Title: Exoc3 (Exocyst complex component 3), Mus musculus [Q6KAR6]

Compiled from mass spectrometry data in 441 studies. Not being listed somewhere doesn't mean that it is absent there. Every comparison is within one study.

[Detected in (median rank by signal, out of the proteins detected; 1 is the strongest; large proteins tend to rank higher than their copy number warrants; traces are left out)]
fetal liver HSPCs — #350 of 3800 (1 study)
liver sinusoidal endothelial cells — #1200 of 6500 (1 study)
Th17 cells — #1100 of 6000 (1 study)
cancer-associated fibroblasts — #1100 of 5500 (1 study)
glomeruli — #1600 of 9700 (1 study)
cortical astrocytes — #1300 of 6500 (1 study)
prefrontal cortex — #1200 of 5600 (4 studies, 1200 to 1500)
primary neurons — #1600 of 9200 (1 study)
striatum — #1300 of 5700 (7 studies, 310 to 2200)
NSC-34 cells — #1400 of 6300 (1 study)
nucleus accumbens — #1300 of 5400 (1 study)
cortical neurons (Mus musculus with West Nile virus) — #1300 of 4800 (1 study)
thalamus — #1900 of 8800 (1 study)
lung fibroblasts — #1700 of 7100 (1 study)
kidney glomerulus — #1900 of 8800 (1 study)
midbrain — #1500 of 5100 (1 study)
forebrain — #1800 of 7600 (1 study)
ML-1 cells — #1800 of 7000 (1 study)
N9 microglia — #1700 of 6300 (1 study)
liver endothelial cells — #1400 of 4100 (1 study)
B16 cells — #1600 of 5600 (1 study)
hippocampal neurons — #1900 of 7300 (2 studies)
colon epithelial cells — #1800 of 6800 (3 studies, 1700 to 3100)
cortical neurons — #1600 of 5200 (8 studies, middle half 1500 to 2100)
subcutaneous adipose tissue — #2100 of 8700 (1 study)
peritoneal mast cells — #1500 of 4700 (1 study)
B16-F10 cells — #2000 of 7400 (1 study)
visceral adipose tissue — #2100 of 8700 (1 study)
podocytes — #1700 of 5500 (2 studies, 1500 to 1900)
corpus callosum — #1700 of 5100 (2 studies, 1300 to 2000)
alveolar macrophages — #1500 of 4000 (1 study)
nucleus pulposus — #1500 of 4300 (1 study)
lymph node T cells — #2000 of 7000 (1 study)
dorsal root ganglion — #2200 of 7900 (3 studies, 1700 to 2200)
distal colon — #1900 of 6000 (1 study)
hippocampus — #1700 of 4700 (34 studies, middle half 1500 to 2000)
proximal colon — #1900 of 5900 (1 study)
embryo head — #2200 of 7400 (1 study)
C2C12 cells — #2000 of 6100 (2 studies, 1600 to 2400)
jejunum — #2100 of 6700 (2 studies, 1900 to 2300)
cerebral cortex — #1800 of 5000 (13 studies, middle half 1700 to 2100)
gonadal white adipocytes — #2300 of 7600 (1 study)
cortex — #2000 of 5400 (2 studies, 1900 to 2000)
ileum — #2100 of 6100 (1 study)
peritoneal macrophages — #2200 of 6800 (1 study)
bone marrow neutrophils — #1800 of 4200 (1 study)
paw skin — #2300 of 6900 (2 studies, 2100 to 2500)
brain — #2000 of 5100 (41 studies, middle half 1700 to 2200)
pancreatic islets — #2300 of 7200 (4 studies, 1700 to 2500)
hepatoma cells — #2600 of 8600 (1 study)
stomach — #2400 of 7700 (3 studies, 2100 to 3800)
cultured microglia — #2300 of 7000 (1 study)
pericytes — #2000 of 5000 (1 study)
thoracic aorta — #2500 of 7900 (1 study)
frontal cortex — #2000 of 5400 (2 studies, 2000 to 2100)
activated CD4+ T cells — #1900 of 4600 (2 studies, 1800 to 2000)
spermatocytes — #2300 of 7000 (1 study)
bone marrow-derived macrophages — #2200 of 6200 (8 studies, middle half 1600 to 2300)
cultured hippocampal neurons — #1900 of 4400 (1 study)
iKras PDAC cells — #2000 of 5100 (1 study)
Hepa 1-6 cells — #2500 of 7800 (1 study)
AML12 cells — #2200 of 5800 (2 studies, 2000 to 2400)
tenocytes — #2300 of 6200 (1 study)
lung — #2300 of 6300 (13 studies, middle half 2200 to 3000)
reticulocytes — #1300 of 2000 (1 study)
spinal cord macrophages — #2700 of 8400 (1 study)
astrocytes — #2500 of 6800 (2 studies, 2000 to 2900)
peritoneal exudate cells — #2100 of 4700 (1 study)
bone marrow — #2600 of 7600 (2 studies, 2000 to 3200)
natural killer cells — #2000 of 4600 (2 studies, 2000 to 2100)
preosteoclasts — #2300 of 5600 (1 study)
colon epithelium (Mus musculus with Citrobacter rodentium) — #2400 of 6300 (1 study)
macrophages — #2300 of 5500 (2 studies, 1800 to 2700)
brain endothelial cells — #2400 of 6400 (2 studies, 2000 to 2900)
spermatogonia — #2400 of 5900 (2 studies, 2000 to 2700)
pelvis — #2400 of 6100 (1 study)
hypothalamus — #2400 of 6200 (6 studies, 1700 to 3400)
gastric epithelial cells — #2000 of 4400 (1 study)
Hoxb8-derived macrophages — #2200 of 5100 (2 studies, 2200 to 2300)
ventral tegmental area — #1800 of 3200 (1 study)
MH22a cells — #2500 of 6300 (1 study)
microglia — #2500 of 6300 (7 studies, 1600 to 3900)
NIH-3T3 cells — #2400 of 5700 (5 studies, 1300 to 2700)
splenic red pulp macrophages — #2600 of 6400 (1 study)
activated B cells — #2800 of 7800 (2 studies, 2600 to 3000)
embryonic cerebral cortex — #2500 of 6200 (2 studies, 2400 to 2600)
round spermatids — #2700 of 7000 (1 study)
fibroblasts — #2900 of 7900 (1 study)
glomerular endothelial cells — #2000 of 4000 (1 study)
cortico-hippocampal neurons — #2000 of 3800 (1 study)
cytotoxic T cells — #2600 of 6600 (5 studies, 2400 to 3300)
cerebellum — #2600 of 6300 (6 studies, 1600 to 2900)
C2C12 myotubes — #2400 of 5400 (2 studies, 2000 to 2800)
MutuDC cells — #2600 of 6400 (1 study)
colon — #2900 of 8200 (4 studies, 2000 to 4300)
kidney — #2500 of 5800 (19 studies, middle half 2200 to 2700)
sciatic nerve — #2600 of 6400 (5 studies, 2000 to 3100)
spleen — #2800 of 7000 (10 studies, middle half 2300 to 3900)
MIN6 cells — #3000 of 8300 (1 study)
aortic root — #1600 of 2400 (1 study)
lung neutrophils — #2100 of 4000 (2 studies, 1700 to 2500)
embryonic fibroblasts — #2700 of 6500 (17 studies, middle half 2400 to 3100)
epididymal white adipose tissue — #2600 of 6200 (3 studies, 2500 to 2900)
large intestine — #2900 of 7300 (1 study)
femur — #2700 of 6200 (1 study)
forearm bone — #2700 of 6400 (1 study)
adipose tissue — #2700 of 6500 (1 study)
mesangial cells — #2000 of 3500 (1 study)
muscle stem cells — #2900 of 6900 (1 study)
naive CD4+ T cells — #2300 of 4200 (2 studies, 2000 to 2500)
right atrium — #2600 of 5500 (2 studies, 2000 to 3200)
lung adenocarcinoma cells — #2600 of 5500 (1 study)
bEnd.3 cells — #2600 of 5300 (2 studies, 2400 to 2800)
blood progenitor cells — #3200 of 8300 (1 study)
subcutaneous white adipose tissue — #2800 of 6100 (3 studies, 2500 to 2900)
muscle — #2100 of 3500 (1 study)
gonadal adipose tissue — #2900 of 6400 (1 study)
forebrain excitatory neurons — #2400 of 4700 (1 study)
hematopoietic progenitor cells — #2900 of 6600 (1 study)
pancreas — #3100 of 7400 (2 studies, 2900 to 3300)
neocortex — #2600 of 5100 (1 study)
neural retina — #2900 of 6200 (2 studies, 2700 to 3000)
brown adipose tissue — #2800 of 6000 (5 studies, 1300 to 3900)
dentate gyrus — #2500 of 4700 (1 study)
pre-B cells — #2000 of 3100 (1 study)
BV-2 cells — #2900 of 6200 (3 studies, 2600 to 3400)
left atrium — #2600 of 5300 (2 studies, 2100 to 3200)
lung tumor — #2700 of 5500 (1 study)
mast cells — #3000 of 6600 (1 study)
glomerulus — #2600 of 5100 (4 studies, 2100 to 3100)
sperm — #2400 of 4200 (1 study)
IMG microglial cells — #3300 of 7700 (2 studies, 3300 to 3400)
pluripotent stem cells — #3200 of 7000 (1 study)
CD4+ T cells — #3100 of 6600 (6 studies, 2000 to 4600)
hepatocytes — #3200 of 7100 (2 studies, 2800 to 3500)
spleen B cells — #2900 of 5900 (2 studies, 2800 to 3000)
mixed forebrain culture — #2200 of 3300 (1 study)
retina — #3100 of 6700 (4 studies, 1800 to 3700)
immortalized bone marrow-derived macrophages — #2800 of 5400 (2 studies, 2200 to 3500)
thymus — #3400 of 7900 (2 studies, 3000 to 3800)
naive CD8+ T cells — #2500 of 4300 (1 study)
CD8+ T cells — #3200 of 6800 (10 studies, middle half 2300 to 3200)
LM3 cells — #3000 of 5800 (1 study)
inhibitory forebrain neurons — #2400 of 3800 (1 study)
kidney tubules — #3100 of 6100 (2 studies, 2900 to 3300)
small cell lung cancer cells — #3000 of 5700 (1 study)
mini-oocytes — #3100 of 6000 (1 study)
testis — #3400 of 7200 (5 studies, 2700 to 4800)
cardiomyocytes — #3100 of 5800 (2 studies, 2900 to 3300)
liver-recruited macrophages — #2700 of 4600 (1 study)
colon (Mus musculus with Citrobacter rodentium) — #2800 of 4700 (1 study)
Neuro-2a cells — #3500 of 7200 (2 studies, 2900 to 4000)
embryonic stem cells — #2900 of 5100 (22 studies, middle half 2500 to 3200)
embryo — #3100 of 5700 (1 study)
aorta — #2800 of 4800 (1 study)
cortical GFP-negative cells — #2800 of 4700 (1 study)
diaphragm — #3200 of 6100 (1 study)
intestinal organoids — #3000 of 5300 (2 studies, 2900 to 3200)
B cells — #3400 of 6800 (2 studies, 3100 to 3700)
reprogrammed hepatocytes — #2600 of 3800 (1 study)
spinal cord stem cell cultures — #2900 of 4900 (1 study)
liver — #3200 of 6000 (39 studies, middle half 2500 to 3600)
AML cells — #3100 of 5600 (1 study)
LLC cells — #3100 of 5500 (1 study)
KPK cells — #2500 of 3700 (1 study)
MEF cells — #3000 of 5100 (1 study)
head — #3200 of 5800 (1 study)
RAW264.7 cells — #3100 of 5300 (3 studies, 2400 to 3100)
spinal cord neural stem cells — #3100 of 5400 (1 study)
intestine — #3800 of 7800 (2 studies, 3400 to 4100)
BMA3.1A7 cells — #3200 of 5500 (1 study)
full-grown oocytes — #2800 of 4200 (1 study)
preCFU-E bone marrow progenitors — #2900 of 4400 (1 study)
calvarial osteoblasts — #3000 of 4800 (1 study)
anterior presomitic mesoderm — #3800 of 7500 (1 study)
J774A.1 cells — #3400 of 5900 (1 study)
mIMCD3 cells — #3200 of 5400 (1 study)
T cells — #3600 of 6800 (2 studies, 3500 to 3700)
heart left ventricle — #3200 of 5100 (1 study)
marginal zone B cells — #3100 of 4900 (1 study)
splenic marginal zone B cells — #3100 of 4900 (1 study)
somites — #3900 of 7500 (1 study)
heart — #3100 of 4800 (7 studies, 2400 to 4300)
γδT17 cells — #3500 of 6100 (1 study)
primary hepatocytes — #3200 of 4900 (2 studies, 3000 to 3400)
E0771 cells — #3500 of 6000 (1 study)
calvaria — #3100 of 4600 (1 study)
Th2 cells — #3900 of 7200 (2 studies, 2800 to 4900)
Ba/F3 cells — #3400 of 5300 (2 studies, 3100 to 3700)
right ventricle — #3200 of 4900 (3 studies, 2700 to 3400)
left ventricle — #3200 of 4900 (3 studies, 2600 to 3800)
ovary — #3800 of 6900 (2 studies, 2900 to 4800)
immortalized macrophages — #3300 of 4900 (1 study)
posterior presomitic mesoderm — #4000 of 7400 (1 study)
small intestine — #3700 of 6000 (2 studies, 2700 to 4700)
blood myeloid cells — #3700 of 6000 (1 study)
gastruloids — #3400 of 5000 (1 study)
pancreatic cancer cells — #4400 of 7100 (1 study)
intestinal epithelial cells — #4500 of 7300 (1 study)
bone marrow inflammatory monocytes — #4400 of 6700 (1 study)
skeletal muscle — #4500 of 6500 (3 studies, 2500 to 4800)

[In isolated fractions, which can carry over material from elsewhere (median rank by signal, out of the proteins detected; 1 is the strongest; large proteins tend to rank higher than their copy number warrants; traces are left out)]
lung, extracellular vesicles — #120 of 3600 (1 study)
brain, membranes — #640 of 4300 (2 studies, 630 to 650)
cerebral cortex, synaptoneurosomes — #1100 of 8600 (1 study)
striatum, synaptosomes — #1200 of 7800 (1 study)
dermal microvascular endothelial cells, extracellular vesicles — #840 of 3300 (1 study)
cortical neuron neurites, neurites — #1100 of 4500 (1 study)
bone marrow, membranes — #1600 of 8500 (1 study)
C2C12 cells, cytoplasm — #1500 of 6900 (1 study)
brain endothelial cells, extracellular vesicles — #1300 of 4900 (1 study)
hippocampus, synaptosomes — #1600 of 6600 (2 studies, 1400 to 1700)
cerebral cortex, synaptosomes — #1800 of 8100 (1 study)
brain microvessels, microvascular fragments — #2400 of 9100 (1 study)
bone marrow, cytoplasm — #2300 of 8000 (1 study)

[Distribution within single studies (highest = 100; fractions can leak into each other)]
cultured microglia 100, BV-2 cells 69, microglia 29
brain 100, kidney 77, liver 51
brain 100, lung 82, spleen 78, bone marrow 72, down to heart 25
fractions of 4T1 cells: large extracellular vesicles 100, 2800 g pellet 75, blebbisomes 71, small extracellular vesicles 46, down to motile vesicles 14

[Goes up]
mouse oocytes and preimplantation embryos; 8-cell embryo vs 4-cell embryo: quantified only in 8-cell (n=3)
primary B cells from mouse lymph nodes; activated vs naive: 1.6-fold (n=3)
CD19+ B cells sorted from lymph nodes of adult C57BL/6 mice; LPS and IL-4 (24 h) vs naive: 4-fold (n=3)
B cells purified from lymph nodes of adult C57BL/6 mice; anti-IgM (40 h) vs naive: 1.7-fold (n=3)
B cells purified from lymph nodes of adult C57BL/6 mice; anti-IgM + anti-CD40 (40 h) vs naive: 1.5-fold (n=3)
membrane fraction of bone marrow cells from INR leukemic mice co-cultured with bone marrow endothelial cells; Compound 27 Elovl1 inhibitor (7 days) vs vehicle: 2-fold (n=3)
sorted CD45-intermediate B220-intermediate IgM-negative pro- and pre-B cell precursors from bone marrow of mice; leukemia with heterozygous mutant IL7R vs control pro/pre-B cells: 1.5-fold (n=3)
cultured mouse cells with wild-type ZNG1; Beng50 vs untreated, wild-type cells: 1.8-fold (n=4)
neutrophils differentiated from mouse Hoxb8 cells for 4 days vs mouse Hoxb8 cell-derived progenitors, before differentiation; day 4 neutrophils vs day 0 progenitors, control cells: 1.8-fold (n=3)
immortalized mouse macrophages with CRISPR MARCKS knockout; LPS (6 h) vs untreated, in MARCKS knockout cells: 1.8-fold (n=3)
mouse kidney medullary (KM) cells; ethanol vs untreated, in wild-type cells: quantified only in WT EtOH (n=3)
neocortex lysate of CD-1 mice; E15.5 vs E14: 2.1-fold (n=3)
primary hepatocytes isolated from liver of adult male C57BL/6NTac mice and 2D-cultured vs liver of adult male C57BL/6NTac mice; 24 h 2D culture of primary hepatocytes vs whole liver: quantified only in Cultured 24 h (n=8)

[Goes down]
mouse embryonic stem cells (E14TG2a) differentiated towards epiblast-like cells; 72 h of epiblast-like cell induction vs untreated: 1.5-fold (n=4)
matrix vesicles isolated from extracellular matrix of MC3T3-E1 mouse osteoblast cultures; day 21 vs day 7 of osteogenic differentiation: 1.3-fold (n=3)
mouse RAW264.7 macrophage cell line; IFN-γ and LPS (24 h) vs untreated: 2.4-fold (n=3, technical repeats)

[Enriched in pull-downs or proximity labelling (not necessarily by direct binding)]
Strep-Tactin pull-downs from long-term expanded primary CD4+ T cells of C57BL/6 mice; CD6-Strep-tag pull-down vs untagged wild-type control, both unstimulated: quantified only in CD6 unstimulated (n=5)

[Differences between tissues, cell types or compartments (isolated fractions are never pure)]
extracellular vesicles from mouse 4T1 breast cancer cells; MoVes vs small EVs: 2.4-fold lower (n=3)
extracellular vesicles from mouse 4T1 breast cancer cells; MoVes vs large EVs: 6.7-fold lower (n=3)
Mus musculus; brain capillary fraction vs whole brain lysate: 2.3-fold lower (n=4)
Mus musculus synaptic membranes; cerebellum vs hippocampus, males: 1.7-fold lower (n=4)
Mus musculus; cerebellum vs frontal cortex: 1.6-fold lower (n=8)
Mus musculus; kidney vs brain: 1.6-fold lower (n=2)
Mus musculus; kidney vs brain: 1.3-fold lower (n=2)
Mus musculus nuclear extract; kidney vs liver, ZT4: 1.6-fold higher (n=3)
Mus musculus nuclear extract; kidney vs liver, ZT7: 1.7-fold higher (n=3)
Mus musculus nuclear extract; kidney vs liver, ZT10: 2.6-fold higher (n=3)
Mus musculus; liver vs brain: 1.6-fold lower (n=2)
Mus musculus; liver vs brain: 2-fold lower (n=2)
Mus musculus nuclear extract; lung vs liver, ZT10: 2.1-fold higher (n=3)
mouse neural stem cells; nucleus vs whole cell input: 1.5-fold lower (n=4)
mouse neural stem cells; nucleus vs cytosol: 1.7-fold lower (n=4)
Mus musculus T-cell blasts; TIS vs parental cell lysate: 14-fold higher (n=3)
Mus musculus T-cell blasts; exosomes vs parental cell lysate: 11-fold higher (n=3)
Mus musculus T-cell blasts; TIS vs parental cell lysate: 11-fold higher (n=3)
Mus musculus T-cell blasts; exosomes vs parental cell lysate: 9.7-fold higher (n=3)